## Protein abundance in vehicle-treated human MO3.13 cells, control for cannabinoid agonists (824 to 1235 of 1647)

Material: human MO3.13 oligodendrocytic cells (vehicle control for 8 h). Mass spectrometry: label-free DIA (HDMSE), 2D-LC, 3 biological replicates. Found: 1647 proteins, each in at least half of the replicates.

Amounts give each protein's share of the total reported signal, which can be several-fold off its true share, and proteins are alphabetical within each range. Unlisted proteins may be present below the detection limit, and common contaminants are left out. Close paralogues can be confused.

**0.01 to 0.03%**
* AARSD1
* AATF
* ACOT7
* ACTL6A
* ADH5
* ADK
* ADPGK
* ADSS2
* AHCYL2/AHCYL1
* AHSA1
* AIMP1
* ANP32CP
* ARF5
* ARPC2
* ARPC4
* ASXL3
* ATAD3B
* ATP5MF
* ATP6V1B2/ATP6V1B1
* ATXN2L
* ATXN7L2
* BAG2
* BAX
* BCHE
* BLMH
* BLTP3A
* BOD1L1
* BOLA2
* BSG
* BUB3
* BZW1
* BZW2
* CALD1
* CARHSP1
* CBX1
* CBX5
* CCDC154
* CCDC22
* CCDC59
* CCNK
* CENPE
* CENPF
* CEP152
* CHCHD1
* CHST14
* CLPP
* CLTA
* CMPK1
* CNDP2
* CNOT3
* CNPY3
* COPS2
* COPS4
* COQ5
* COX4I1
* COX7A2
* CPAP
* CPNE1
* CPNE3
* CPSF2
* CPSF3
* CPSF6
* CPVL
* CRMP1
* CROCC
* CSNK2A3/CSNK2A1
* CSRP2
* CTBP2
* CTHRC1
* CTNNB1
* CTSB
* CUL3
* CUX2
* CYCS
* DAG1
* DAZAP1
* DBNL
* DCTPP1
* DDX42
* DFFA
* DHX15
* DIABLO
* DMD
* DNM1
* DNM3
* DR1
* DRG1
* DTYMK
* DYNC2H1
* DYNLL2
* EHBP1
* EIF2A
* EIF3D
* EIF3F
* EIF3L
* EIF4G2
* ELOB
* EMC9
* ENAH
* EPB41L2
* EPPK1
* EXOSC7
* FAM98B
* FARSB
* FAT4
* FKBP3
* G6PD
* GABARAPL2
* GADD45GIP1
* GAMT
* GFPT1
* GID8
* GJB1
* GNB1
* GOLGA4
* GOPC
* GRB2
* GRPEL1
* GSPT2
* GSS
* GSTM1/GSTM4
* H2AC1
* H3C15
* HADH
* HADHA
* HAGH
* HBS1L
* HIP1
* HKDC1
* HNRNPA1L2
* HNRNPCL1/HNRNPCL2/HNRNPCL3/…
* HNRNPLL
* HNRNPUL1
* HSD17B10
* HSP90AA2P
* HSP90B2P
* HSPA6
* IFT57
* IGF2BP2
* ILF2
* ILK
* IMMT
* ISG15
* ITGB1
* KARS1
* KIAA1217
* KIF20A
* KNTC1/PPFIA1
* KTN1
* L1RE1
* LACTB2
* LAMC1
* LRRC47
* LTA4H
* MANF
* MCM5
* MOB1B/MOB1A
* MRPL1
* MRPL37
* MRPL47
* MTHFD1L
* MYG1
* MYH14
* MYL12B/MYL12A/MYL9
* NAA10/NAA11
* NANS
* NCAPD2
* NCOA5
* NDRG3
* NDUFB5
* NDUFS3
* NEFH
* NFKB2
* NIF3L1
* NIT1
* NME4
* NOMO3/NOMO2/NOMO1
* NSFL1C
* NUBP2
* NUCB2
* NUP43
* NYX
* OBSL1
* P2RX6
* P3H1
* P4HA2
* PABPC1
* PABPC1L
* PAFAH1B2
* PAK6-AS1
* PAPSS1
* PARVA
* PCNP
* PFDN1
* PFDN5
* PFN2
* PGAM2
* PGLS
* PGM1/PITPNA
* PHLPP1
* PLPBP
* POFUT1
* POLD1
* POLD2
* POLR1G
* POTEKP
* PPIAL4E/PPIAL4C/PPIAL4F/…
* PPIH
* PPIL1
* PPM1G
* PPP1R14B
* PPP1R7
* PRKDC
* PRPH
* PRPS2
* PRRC2C
* PSMA2
* PSMB1
* PSMD1
* PSMD11
* PSMD12
* PSMD13
* PSMD14
* PSMD4
* PSMD5
* PSMD6
* PSMD7
* PTMS
* RAB14/RAB6A/RAB12
* RAD50
* RALYL
* RASA3
* RASGRF1
* RBM12
* RBM12B
* RBM28
* RCHY1
* RDX
* RELA
* RPA2
* RPL26L1
* RPL36A/RPL36AL
* RPN2
* RPS15A
* RPS24
* RPS25
* RPSA
* RTN3/CTSA
* SAFB2
* SARS1
* SBDS
* SCFD1
* SDF4
* SEC11A
* SEC31A
* SEPTIN11
* SF3A1/LINC01560/FMN2
* SF3B6
* SFXN1/SFXN3
* SKIC8
* SLC1A5
* SLC25A5
* SLU7
* SMARCA1
* SNRPB2
* SNRPE
* SNRPF
* SNX1
* SPAG5
* SPAG9
* SPARC/SPARCL1
* SPATS2L
* SPRN
* SRRM1
* SRRM2
* SRSF8
* SSB
* SSR4
* STAT1
* STK26
* STMN2
* STOML2
* STRAP
* STRBP
* SUPT16H
* TAF10
* TARDBP
* TARS1
* TBCA
* TBCB
* TBR1
* THOC3
* THRAP3
* THY1
* TMED7
* TMED9/TMED4
* TMEM43
* TMPO
* TNFSF13B
* TPM1
* TPM4
* TRIOBP
* TRMT5
* TRO
* TRPM2
* TSNAX
* TXNRD1
* TYMS
* U2AF2
* UBE2K
* UBL5
* UBR7
* UGDH
* URI1
* USP14
* VBP1
* VDAC3
* VPS36
* YBX3
* ZC3H18
* ZNF106
* ZNF787

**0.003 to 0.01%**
* ACOT2/ACOT1
* ADPRS
* AMPD2
* ANKS1B
* APEH
* ARPC1B
* ATP1A3
* BID
* BUD31
* CAPNS1
* CASP3
* CBS
* CCAR1
* CCDC38
* CCDC73
* CHD4
* CHLSN
* CHMP2A
* CNTRL
* COLGALT1/COLGALT2
* CRK
* CRKL
* CTNND1
* CYC1
* CYRIB
* DBI
* DDX50
* DLST
* DNAJB11
* DNAJC7
* DOCK11
* DRAP1
* DYNC1LI1
* EIF3M
* ERC2
* EXOSC4
* FGD5
* GATAD2A
* GOT1
* HSP90AB4P
* HTATSF1
* IGF2
* KIF1B
* KLC2
* LIMA1
* LRRC53
* MEST
* NAA50
* NARS1
* NBN
* NDUFS1
* NTMT2
* NUDCD2
* OCIAD1
* PCDHB1
* PHF5A
* PITPNB
* PSMA5
* PSTPIP1
* PTBP3
* RAC1/RAC2/RAC3
* RAE1
* RAI14
* ROCK1
* ROCK2
* RPLP0P6
* RPS15
* RRBP1
* RRP9
* RRS1
* SACS
* SCAF11
* SF1
* SHMT1
* SLC4A3
* SMC3
* SPATS2
* SRP14
* SUCLA2
* TAGLN
* TNKS1BP1
* TOP1
* TOR1AIP1
* UBA2
* UBE3A
* UTRN
* VPS13C
* ZNF469
* ZNF616/ZNF729/ZNF716/…
* ZNF761/ZNF320/ZNF888/…